**Fxyd2 – Sodium/potassium-transporting ATPase subunit gamma in Mus musculus**

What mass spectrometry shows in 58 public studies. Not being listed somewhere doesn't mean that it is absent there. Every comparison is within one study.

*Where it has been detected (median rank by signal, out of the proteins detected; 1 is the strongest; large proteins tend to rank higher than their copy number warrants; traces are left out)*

• kidney tubules  no. 160 of 6100 (2 studies, 84 to 230)
• amniotic fluid  no. 110 of 530 (1 study)
• renal proximal tubule cells  no. 300 of 2000 (1 study)
• glomerulus  no. 480 of 4100 (4 studies, 160 to 1600)
• kidney cortex  no. 360 of 1700 (2 studies, 340 to 370)
• urine  no. 210 of 580 (3 studies, 180 to 860)
• kidney  no. 630 of 4600 (27 studies, middle half 350 to 830)
• cerebrospinal fluid  no. 560 of 1900 (3 studies, 540 to 620)
• abscess interface (Mus musculus with Staphylococcus aureus)  no. 870 of 2200 (1 study)
• kidney abscess (Mus musculus with Staphylococcus aureus)  no. 890 of 2100 (1 study)
• RAW264.7 cells  no. 1300 of 3600 (2 studies, 800 to 1700)
• kidney glomerulus  no. 2400 of 8800 (1 study)
• dorsal root ganglion  no. 2300 of 7900 (3 studies, 1700 to 3100)
• sciatic nerve  no. 2200 of 6700 (4 studies, 1600 to 3300)
• kidney (Mus musculus with Mouse kidney parvovirus)  no. 1300 of 2100 (1 study)
• paw skin  no. 3700 of 6900 (2 studies, 3300 to 4100)
• glomeruli  no. 5600 of 9700 (1 study)

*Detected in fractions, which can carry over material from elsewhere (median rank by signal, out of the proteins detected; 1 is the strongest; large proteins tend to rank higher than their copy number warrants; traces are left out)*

• blood plasma, VLDL  no. 71 of 240 (1 study)
• kidney, nuclear extract  no. 730 of 7200 (1 study)

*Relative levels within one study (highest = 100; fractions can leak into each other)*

• kidney 100
• kidney 100, liver 8, brain 5
• dorsal root ganglion 100, sciatic nerve 69, dorsal spinal cord 59, paw skin 33

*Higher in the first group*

• kidney of C57BL/6J mice | 4 weeks vs 1 week of age | 4.7x (n=10)
• kidney of male mice | ischemia-reperfusion injury vs sham, both on methionine-deprived diet | 1.6x (n=3)
• RAW264.7-Dox-Cas9 mouse macrophage cells with Cas9 induced by doxycycline | LPS vs untreated, in ROSA control knockout cells | 1.6x (n=3)

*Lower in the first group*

• amniotic fluid of mouse fetuses | day 15 vs day 13 | 2x (n=3)
• amniotic fluid of mouse fetuses | day 17 vs day 11 | 30x (n=3)
• cerebrospinal fluid of mice | A30P alpha-synuclein transgenic vs wild type, at 18 months of age | 1.6x (n=6)
• cerebrospinal fluid of mice | 18 months vs 3 months of age, A30P transgenic | 1.9x (n=6)
• cerebrospinal fluid of 3-month-old C57BL/6J mice | pexidartinib (PLX3397) microglia depletion vs untreated control | 1.6x (n=9)
• kidney of adult mice | unilateral ureteral obstruction vs sham operation | 6.7x (n=5)
• sciatic nerve of 4-week-old male mice | spared nerve injury vs sham surgery, 14 days after | 2.3x (n=6)
• 24 h urine collections from adult LRP2(fl/fl);apoE-Cre mice | proximal tubule megalin deletion vs Cre-negative control, before cardiac arrest and CPR | 4.6x (n=2)

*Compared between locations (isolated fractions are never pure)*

• Mus musculus | abscess interface vs cortex, 10 days post infection | 19x lower (n=2)
• Mus musculus | dorsal spinal cord vs dorsal root ganglia | 1.7x lower (n=6)
• Mus musculus | kidney vs brain | 19x higher (n=2)
• Mus musculus nuclear extract | kidney vs liver, ZT4 | quantified only in Kidney ZT4 (n=3)
• Mus musculus nuclear extract | kidney vs liver, ZT7 | quantified only in Kidney ZT7 (n=3)
• Mus musculus nuclear extract | kidney vs liver, ZT10 | quantified only in Kidney ZT10 (n=3)
• Mus musculus | abscess vs cortex, 4 days post infection | 3.7x lower (n=3)
• Mus musculus | abscess vs cortex, 10 days post infection | 13x lower (n=2)
• Mus musculus | liver vs brain | 1.6x higher (n=2)
• Mus musculus | lung vs kidney | quantified only in kidney (n=3)

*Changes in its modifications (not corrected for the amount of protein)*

• T19 O-GalNAc glycosylation (Q04646): submandibular gland of six-month-old male mice | Galnt3 knockout vs wild type | 1.6x lower (n=2)